Antxr2 (Anthrax toxin receptor), Rattus norvegicus [A0A8I6A282]

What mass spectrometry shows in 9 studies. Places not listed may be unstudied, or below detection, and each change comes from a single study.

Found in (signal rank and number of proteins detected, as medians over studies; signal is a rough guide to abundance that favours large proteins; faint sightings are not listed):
atrial cardiomyocytes  #1500 of 4400 (1 study)
cardiac fibroblasts  #1800 of 2800 (1 study)
cardiomyocytes  #2500 of 4200 (2 studies, 1900 to 3000)
bone marrow mesenchymal stromal cells  #3500 of 7300 (1 study)
heart  #3600 of 6700 (1 study)
left atrium  #3500 of 5600 (1 study)
primitive heart tube  #4100 of 7100 (1 study)
right atrium  #3900 of 5700 (1 study)

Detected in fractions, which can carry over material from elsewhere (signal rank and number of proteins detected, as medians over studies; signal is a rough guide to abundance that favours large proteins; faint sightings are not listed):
L6 myoblasts, membranes  #1700 of 6200 (1 study)

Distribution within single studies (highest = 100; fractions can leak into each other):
microvascular fragment spheroids 100, angiotumoroids 60, tumor cell spheroids 36

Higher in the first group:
angiotumoroid (tumor cells plus microvascular fragments) vs tumor cell spheroid, in angiotumoroids of primary rat breast tumor cells co-cultured with adipose-derived microvascular fragments in low-attachment culture vs spheroids of primary rat breast tumor cells grown in low-attachment culture: 1.7× (n=4)

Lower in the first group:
angiotumoroid (tumor cells plus microvascular fragments) vs microvascular fragment spheroid, in angiotumoroids of primary rat breast tumor cells co-cultured with adipose-derived microvascular fragments in low-attachment culture vs spheroids of rat adipose-derived microvascular fragments grown in low-attachment culture: 1.6× (n=4)
7-day myotubes vs undifferentiated myoblasts, in membrane-enriched fraction of rat L6 myoblast cell line differentiated into myotubes: 1.8× (n=3)